== DCL4, Dicer-like protein 4 in Arabidopsis thaliana ==

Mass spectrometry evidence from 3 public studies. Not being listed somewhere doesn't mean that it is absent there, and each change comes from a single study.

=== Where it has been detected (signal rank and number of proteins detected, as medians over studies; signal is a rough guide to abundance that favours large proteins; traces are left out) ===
• embryo; #870 of 1900 (1 study)
• whole plant; #2300 of 10000 (1 study)
• seedling; #3700 of 6100 (1 study)